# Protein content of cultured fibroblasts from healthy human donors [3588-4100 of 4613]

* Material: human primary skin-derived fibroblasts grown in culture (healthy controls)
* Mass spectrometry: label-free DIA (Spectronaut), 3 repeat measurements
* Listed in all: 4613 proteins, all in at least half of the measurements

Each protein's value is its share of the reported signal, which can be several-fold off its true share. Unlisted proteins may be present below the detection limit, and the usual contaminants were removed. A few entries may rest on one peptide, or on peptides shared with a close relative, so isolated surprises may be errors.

3588. SCRN2 [16 ppm]
3589. DNAJB12 [16 ppm]
3590. COPRS [16 ppm]
3591. BAIAP2 [16 ppm]
3592. FYCO1 [16 ppm]
3593. AGFG1 [16 ppm]
3594. LZTFL1 [16 ppm]
3595. MPC2 [16 ppm]
3596. TIMMDC1 [16 ppm]
3597. POLDIP3 [16 ppm]
3598. PCM1 [16 ppm]
3599. KATNAL1 [16 ppm]
3600. TAOK3 [16 ppm]
3601. SDC2 [16 ppm]
3602. FYTTD1 [16 ppm]
3603. TXN2 [15 ppm]
3604. POGZ [15 ppm]
3605. CHERP [15 ppm]
3606. XRN1 [15 ppm]
3607. DCPS [15 ppm]
3608. ERI1 [15 ppm]
3609. ABHD10 [15 ppm]
3610. DPF2 [15 ppm]
3611. RBMS3 [15 ppm]
3612. UBXN6 [15 ppm]
3613. PKN1 [15 ppm]
3614. SCFD2 [15 ppm]
3615. PWP2 [15 ppm]
3616. ZEB1 [15 ppm]
3617. PHF6 [15 ppm]
3618. PLA2G4A [15 ppm]
3619. XPO5 [15 ppm]
3620. GALE [15 ppm]
3621. UPF2 [15 ppm]
3622. MGLL [15 ppm]
3623. DNAJB6 [15 ppm]
3624. ACSF3 [15 ppm]
3625. WNK1 [15 ppm]
3626. LIMCH1 [15 ppm]
3627. HDAC7 [15 ppm]
3628. TACC1 [15 ppm]
3629. SMYD5 [15 ppm]
3630. PIK3C3 [15 ppm]
3631. COMMD3 [15 ppm]
3632. SIDT2 [15 ppm]
3633. FNBP1L [15 ppm]
3634. BCL2L13 [15 ppm]
3635. FIBP [15 ppm]
3636. SMARCC2 [15 ppm]
3637. LTV1 [15 ppm]
3638. SAMD9 [15 ppm]
3639. PTRHD1 [15 ppm]
3640. ERGIC2 [15 ppm]
3641. TENM2 [15 ppm]
3642. TIMM29 [15 ppm]
3643. PDS5A [15 ppm]
3644. BRI3BP [15 ppm]
3645. DOCK1 [15 ppm]
3646. PPP1R8 [15 ppm]
3647. SNX8 [15 ppm]
3648. GOLPH3L [15 ppm]
3649. TRIO [15 ppm]
3650. SRR [15 ppm]
3651. NCDN [15 ppm]
3652. TMEM237 [15 ppm]
3653. MSH6 [15 ppm]
3654. CCND1 [15 ppm]
3655. KIF1C [15 ppm]
3656. NELFE [15 ppm]
3657. CDC123 [15 ppm]
3658. MSH2 [15 ppm]
3659. MRAS [15 ppm]
3660. MRPS35 [15 ppm]
3661. NBAS [15 ppm]
3662. ABCD1 [15 ppm]
3663. SQLE [15 ppm]
3664. USP47 [15 ppm]
3665. TAOK2 [15 ppm]
3666. IGF2BP1 [15 ppm]
3667. LPCAT1 [15 ppm]
3668. VPS51 [15 ppm]
3669. WHR1 [15 ppm]
3670. LIX1L [15 ppm]
3671. CDS2 [15 ppm]
3672. SLC30A9 [15 ppm]
3673. PTPRM [15 ppm]
3674. BLOC1S3 [15 ppm]
3675. MYO5A [15 ppm]
3676. OLFML3 [15 ppm]
3677. KLC4 [15 ppm]
3678. EEF2K [15 ppm]
3679. FDFT1 [15 ppm]
3680. PDRG1 [15 ppm]
3681. PRRX1 [15 ppm]
3682. IRF2BP2 [15 ppm]
3683. HIKESHI [15 ppm]
3684. RABEP1 [15 ppm]
3685. CTDSP1 [15 ppm]
3686. RALGAPA1 [15 ppm]
3687. CPNE2 [15 ppm]
3688. DHRS1 [15 ppm]
3689. ERMP1 [15 ppm]
3690. CHPF [15 ppm]
3691. LIG3 [15 ppm]
3692. GNPAT [15 ppm]
3693. PLCG1 [15 ppm]
3694. GOLGA1 [15 ppm]
3695. RFC3 [15 ppm]
3696. LARP4 [15 ppm]
3697. WDR70 [15 ppm]
3698. YTHDC1 [15 ppm]
3699. CYB561D2 [15 ppm]
3700. TXNIP [15 ppm]
3701. ARHGAP12 [14 ppm]
3702. PTPRF [14 ppm]
3703. RANBP9 [14 ppm]
3704. WARS2 [14 ppm]
3705. BABAM1 [14 ppm]
3706. EXOSC3 [14 ppm]
3707. NFS1 [14 ppm]
3708. WTAP [14 ppm]
3709. BRF1 [14 ppm]
3710. TMEM230 [14 ppm]
3711. URI1 [14 ppm]
3712. ZNF622 [14 ppm]
3713. HNRNPLL [14 ppm]
3714. SLC25A40 [14 ppm]
3715. NAV1 [14 ppm]
3716. HMGN4 [14 ppm]
3717. RAB31 [14 ppm]
3718. IVNS1ABP [14 ppm]
3719. SSH3 [14 ppm]
3720. PTRH1 [14 ppm]
3721. BAD [14 ppm]
3722. GDE1 [14 ppm]
3723. NOL6 [14 ppm]
3724. HYCC1 [14 ppm]
3725. TBC1D8B [14 ppm]
3726. SENP3 [14 ppm]
3727. ATP2C1 [14 ppm]
3728. TSEN15 [14 ppm]
3729. RNF40 [14 ppm]
3730. ZC3HAV1L [14 ppm]
3731. LCMT1 [14 ppm]
3732. HDAC6 [14 ppm]
3733. RHBDD2 [14 ppm]
3734. PTK2 [14 ppm]
3735. GON7 [14 ppm]
3736. TMT1A [14 ppm]
3737. EPM2AIP1 [14 ppm]
3738. LYSMD3 [14 ppm]
3739. NOP16 [14 ppm]
3740. MMAA [14 ppm]
3741. CDC73 [14 ppm]
3742. DAB2IP [14 ppm]
3743. PATL1 [14 ppm]
3744. LAMB1 [14 ppm]
3745. CCDC86 [14 ppm]
3746. MTX3 [14 ppm]
3747. KLC2 [14 ppm]
3748. ARHGEF17 [14 ppm]
3749. RBM26 [14 ppm]
3750. YY1 [14 ppm]
3751. ATRN [14 ppm]
3752. RBM28 [14 ppm]
3753. ARHGEF10 [14 ppm]
3754. NOTCH3 [14 ppm]
3755. STAMBP [14 ppm]
3756. ARMCX2 [14 ppm]
3757. FAM120B [14 ppm]
3758. LRBA [14 ppm]
3759. TBC1D22A [14 ppm]
3760. RTF1 [14 ppm]
3761. PAPOLA [14 ppm]
3762. ISCU [14 ppm]
3763. PLTP [14 ppm]
3764. NUP107 [14 ppm]
3765. MLST8 [14 ppm]
3766. ZNF428 [14 ppm]
3767. DHX16 [14 ppm]
3768. UCK2 [14 ppm]
3769. C19orf25 [14 ppm]
3770. PPP1R12C [14 ppm]
3771. ATL1 [14 ppm]
3772. NCAPD2 [14 ppm]
3773. APIP [13 ppm]
3774. TMEM222 [13 ppm]
3775. SH3PXD2A [13 ppm]
3776. SELENOF [13 ppm]
3777. EXOG [13 ppm]
3778. TRIM56 [13 ppm]
3779. LOXL4 [13 ppm]
3780. DDB2 [13 ppm]
3781. CSTF2T [13 ppm]
3782. SARS2 [13 ppm]
3783. CALCOCO1 [13 ppm]
3784. CAMK2G [13 ppm]
3785. HIF1AN [13 ppm]
3786. TBCC [13 ppm]
3787. CNOT7 [13 ppm]
3788. TBC1D10A [13 ppm]
3789. GPX3 [13 ppm]
3790. PARPBP [13 ppm]
3791. MAP2K5 [13 ppm]
3792. LACTB2 [13 ppm]
3793. RBM22 [13 ppm]
3794. IFT27 [13 ppm]
3795. CTTNBP2NL [13 ppm]
3796. HYPK [13 ppm]
3797. EXOSC10 [13 ppm]
3798. GPKOW [13 ppm]
3799. PPAT [13 ppm]
3800. OVCA2 [13 ppm]
3801. C2CD5 [13 ppm]
3802. ARFGEF1 [13 ppm]
3803. ANAPC1 [13 ppm]
3804. GRAMD2B [13 ppm]
3805. TRUB1 [13 ppm]
3806. PHLDB2 [13 ppm]
3807. EGLN1 [13 ppm]
3808. INTS4 [13 ppm]
3809. MRPL34 [13 ppm]
3810. PNO1 [13 ppm]
3811. MYO18A [13 ppm]
3812. TEX2 [13 ppm]
3813. SNTB1 [13 ppm]
3814. NUDT19 [13 ppm]
3815. GDAP2 [13 ppm]
3816. SLC12A9 [13 ppm]
3817. HOMER3 [13 ppm]
3818. MKRN2 [13 ppm]
3819. MRPL57 [13 ppm]
3820. CDC42BPA [13 ppm]
3821. ZNF593 [13 ppm]
3822. PPP1R21 [13 ppm]
3823. DIP2A [13 ppm]
3824. RCC1L [13 ppm]
3825. HSP90AA4P [13 ppm]
3826. P4HTM [13 ppm]
3827. RMC1 [13 ppm]
3828. SYNJ2 [13 ppm]
3829. FAM162A [13 ppm]
3830. RBM34 [13 ppm]
3831. STS [13 ppm]
3832. PLXNA3 [13 ppm]
3833. ZFP91 [13 ppm]
3834. CDC42EP5 [13 ppm]
3835. ABCB6 [13 ppm]
3836. SYMPK [13 ppm]
3837. ADNP [13 ppm]
3838. PIK3R1 [13 ppm]
3839. LAPTM4A [13 ppm]
3840. CRYBG3 [13 ppm]
3841. MCCC1 [13 ppm]
3842. TAB1 [13 ppm]
3843. THBS2 [13 ppm]
3844. PPP3R1 [13 ppm]
3845. TSC22D2 [13 ppm]
3846. VPS11 [13 ppm]
3847. NFIB [13 ppm]
3848. SCD5 [13 ppm]
3849. UTP20 [13 ppm]
3850. TPST1 [13 ppm]
3851. SLC30A1 [13 ppm]
3852. RPS27A [13 ppm]
3853. CAPN5 [13 ppm]
3854. PCDH18 [12 ppm]
3855. ISY1 [12 ppm]
3856. TEX10 [12 ppm]
3857. LSM1 [12 ppm]
3858. TRIM4 [12 ppm]
3859. SHPK [12 ppm]
3860. ANK2 [12 ppm]
3861. MTA1 [12 ppm]
3862. NOL11 [12 ppm]
3863. CDK6 [12 ppm]
3864. VPS18 [12 ppm]
3865. VPS36 [12 ppm]
3866. YES1 [12 ppm]
3867. ARHGAP29 [12 ppm]
3868. CCNY [12 ppm]
3869. ATL2 [12 ppm]
3870. BICC1 [12 ppm]
3871. SCO2 [12 ppm]
3872. SMG9 [12 ppm]
3873. IPO4 [12 ppm]
3874. RRP1B [12 ppm]
3875. DHX38 [12 ppm]
3876. RGMB [12 ppm]
3877. ASCC1 [12 ppm]
3878. ACOX3 [12 ppm]
3879. CDC42EP2 [12 ppm]
3880. NEDD1 [12 ppm]
3881. POLR1A [12 ppm]
3882. PARP9 [12 ppm]
3883. DAG1 [12 ppm]
3884. SUPT5H [12 ppm]
3885. CLIP2 [12 ppm]
3886. LSM14B [12 ppm]
3887. CACTIN [12 ppm]
3888. GSK3A [12 ppm]
3889. MTHFS [12 ppm]
3890. KIF23 [12 ppm]
3891. ITPR3 [12 ppm]
3892. CHMP7 [12 ppm]
3893. TCOF1 [12 ppm]
3894. TMOD2 [12 ppm]
3895. RNASET2 [12 ppm]
3896. RPRD1A [12 ppm]
3897. ATG4B [12 ppm]
3898. TCEAL4 [12 ppm]
3899. CES2 [12 ppm]
3900. C1QTNF5 [12 ppm]
3901. POP7 [12 ppm]
3902. EIF2D [12 ppm]
3903. EARS2 [12 ppm]
3904. MAD2L1 [12 ppm]
3905. TRPV2 [12 ppm]
3906. SCAF8 [12 ppm]
3907. YTHDF1 [12 ppm]
3908. EXOSC7 [12 ppm]
3909. CWC15 [12 ppm]
3910. DDX31 [12 ppm]
3911. TRMT2A [12 ppm]
3912. MMAB [12 ppm]
3913. TRADD [12 ppm]
3914. TRMT1L [12 ppm]
3915. PBLD [12 ppm]
3916. ALKBH5 [12 ppm]
3917. CHAMP1 [12 ppm]
3918. BRK1 [12 ppm]
3919. OSBPL3 [12 ppm]
3920. LPCAT4 [12 ppm]
3921. PRPF38B [12 ppm]
3922. RTF2 [12 ppm]
3923. IFITM2 [12 ppm]
3924. CUX1 [12 ppm]
3925. KCTD10 [12 ppm]
3926. CLIC3 [12 ppm]
3927. ISOC2 [12 ppm]
3928. SLC4A1AP [11 ppm]
3929. WAPL [11 ppm]
3930. DSE [11 ppm]
3931. SBF1 [11 ppm]
3932. MSI2 [11 ppm]
3933. PPM1B [11 ppm]
3934. TXNRD2 [11 ppm]
3935. GPHN [11 ppm]
3936. USP4 [11 ppm]
3937. SPNS1 [11 ppm]
3938. ARMC9 [11 ppm]
3939. CCDC9B [11 ppm]
3940. GPN1 [11 ppm]
3941. ARFGEF2 [11 ppm]
3942. PSME4 [11 ppm]
3943. CETN2 [11 ppm]
3944. S1PR2 [11 ppm]
3945. SUGP2 [11 ppm]
3946. MT-ATP8 [11 ppm]
3947. CRELD1 [11 ppm]
3948. TMEM201 [11 ppm]
3949. RNF14 [11 ppm]
3950. HEATR3 [11 ppm]
3951. DNTTIP2 [11 ppm]
3952. TMEM70 [11 ppm]
3953. GCC2 [11 ppm]
3954. NID1 [11 ppm]
3955. RAVER1 [11 ppm]
3956. GTF3C5 [11 ppm]
3957. ZFYVE1 [11 ppm]
3958. GNPTG [11 ppm]
3959. MPI [11 ppm]
3960. ZBTB8OS [11 ppm]
3961. AIFM2 [11 ppm]
3962. PUDP [11 ppm]
3963. RIOK3 [11 ppm]
3964. GAMT [11 ppm]
3965. SLC25A46 [11 ppm]
3966. NELFCD [11 ppm]
3967. RAB22A [11 ppm]
3968. PANK4 [11 ppm]
3969. BORCS7 [11 ppm]
3970. PPP4R2 [11 ppm]
3971. ABCC4 [11 ppm]
3972. PPP3CC [11 ppm]
3973. MRGBP [11 ppm]
3974. SH2D4A [11 ppm]
3975. PSME3IP1 [11 ppm]
3976. ERCC3 [11 ppm]
3977. AAGAB [11 ppm]
3978. MTCL1 [11 ppm]
3979. MVK [11 ppm]
3980. SLC9A1 [11 ppm]
3981. PIR [11 ppm]
3982. NCAM1 [11 ppm]
3983. INPP1 [11 ppm]
3984. CCNDBP1 [11 ppm]
3985. BUD31 [11 ppm]
3986. NOL10 [11 ppm]
3987. ARFRP1 [11 ppm]
3988. COMMD8 [11 ppm]
3989. ANAPC4 [11 ppm]
3990. MICAL3 [11 ppm]
3991. HERPUD1 [11 ppm]
3992. MBLAC2 [11 ppm]
3993. MICALL1 [11 ppm]
3994. VCPIP1 [11 ppm]
3995. SESTD1 [11 ppm]
3996. DOCK10 [11 ppm]
3997. ZNF638 [11 ppm]
3998. STEAP3 [11 ppm]
3999. VPS50 [11 ppm]
4000. HDDC2 [11 ppm]
4001. DNAJB2 [11 ppm]
4002. LTN1 [10 ppm]
4003. CDR2L [10 ppm]
4004. NADSYN1 [10 ppm]
4005. DIP2B [10 ppm]
4006. MANBA [10 ppm]
4007. KIRREL1 [10 ppm]
4008. PCYOX1L [10 ppm]
4009. CLASP1 [10 ppm]
4010. NOL9 [10 ppm]
4011. MGAT4B [10 ppm]
4012. PIP4K2C [10 ppm]
4013. GYPC [10 ppm]
4014. FAM91A1 [10 ppm]
4015. DNMBP [10 ppm]
4016. OSMR [10 ppm]
4017. DCAF13 [10 ppm]
4018. NDUFS6 [10 ppm]
4019. STK10 [10 ppm]
4020. PLCD3 [10 ppm]
4021. SBF2 [10 ppm]
4022. PTS [10 ppm]
4023. DHODH [10 ppm]
4024. SMARCA2 [10 ppm]
4025. STX10 [10 ppm]
4026. AKAP13 [10 ppm]
4027. CTDP1 [10 ppm]
4028. PSMD10 [10 ppm]
4029. CLMP [10 ppm]
4030. BMS1 [10 ppm]
4031. FAM168A [10 ppm]
4032. TGFBR2 [10 ppm]
4033. UBE2Q1 [10 ppm]
4034. BET1 [10 ppm]
4035. GCSH [10 ppm]
4036. PPFIA1 [10 ppm]
4037. PDE4DIP [10 ppm]
4038. PLSCR1 [10 ppm]
4039. NOP14 [10 ppm]
4040. SAP18 [10 ppm]
4041. TANGO2 [10 ppm]
4042. TRMT61A [10 ppm]
4043. SMNDC1 [10 ppm]
4044. DCAF6 [10 ppm]
4045. SMARCA4 [10 ppm]
4046. ARHGEF40 [10 ppm]
4047. CDC42EP4 [10 ppm]
4048. MTSS2 [10 ppm]
4049. SGSM3 [9.9 ppm]
4050. TFE3 [9.9 ppm]
4051. GATAD2B [9.9 ppm]
4052. FILIP1L [9.9 ppm]
4053. MRPS27 [9.8 ppm]
4054. MTMR1 [9.8 ppm]
4055. PACSIN3 [9.8 ppm]
4056. PEX19 [9.8 ppm]
4057. CTPS2 [9.8 ppm]
4058. ZC3H18 [9.8 ppm]
4059. MFAP1 [9.8 ppm]
4060. GLMN [9.7 ppm]
4061. IPO11 [9.7 ppm]
4062. MEF2D [9.7 ppm]
4063. BRD4 [9.7 ppm]
4064. WDR45B [9.7 ppm]
4065. SLC39A7 [9.7 ppm]
4066. AP3M2 [9.7 ppm]
4067. CHCHD4 [9.6 ppm]
4068. CAMKK2 [9.6 ppm]
4069. TIMM17A [9.6 ppm]
4070. ERCC2 [9.6 ppm]
4071. SLC38A5 [9.6 ppm]
4072. GPR180 [9.6 ppm]
4073. ATG9A [9.6 ppm]
4074. THEM6 [9.6 ppm]
4075. TRMT6 [9.5 ppm]
4076. RNF20 [9.5 ppm]
4077. MPP1 [9.5 ppm]
4078. RAB11FIP5 [9.5 ppm]
4079. RNF31 [9.5 ppm]
4080. ACSS2 [9.5 ppm]
4081. SPATA20 [9.5 ppm]
4082. IQSEC1 [9.5 ppm]
4083. CPSF4 [9.5 ppm]
4084. TTC28 [9.4 ppm]
4085. REPS1 [9.4 ppm]
4086. QSOX2 [9.4 ppm]
4087. SLC41A3 [9.4 ppm]
4088. RDH13 [9.4 ppm]
4089. VRK2 [9.4 ppm]
4090. GTF3C4 [9.3 ppm]
4091. TCP11L1 [9.3 ppm]
4092. ZNFX1 [9.3 ppm]
4093. SPC24 [9.3 ppm]
4094. RBMXL1 [9.3 ppm]
4095. CWC22 [9.3 ppm]
4096. KAT7 [9.3 ppm]
4097. SORCS2 [9.3 ppm]
4098. EXD2 [9.3 ppm]
4099. AAR2 [9.3 ppm]
4100. GIT2 [9.2 ppm]